Title: Putative Cytochrome b5 (BV898_03955), Hypsibius exemplaris

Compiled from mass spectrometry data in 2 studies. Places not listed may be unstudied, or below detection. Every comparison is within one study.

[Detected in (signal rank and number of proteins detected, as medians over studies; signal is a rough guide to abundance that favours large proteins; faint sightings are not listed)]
• whole body; #380 of 2000 (1 study)
• whole organism; #780 of 2700 (1 study)

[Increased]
• 500 Gy gamma irradiation with 18 h recovery vs untreated, in whole adult Hypsibius exemplaris tardigrades: 2.3× (n=3)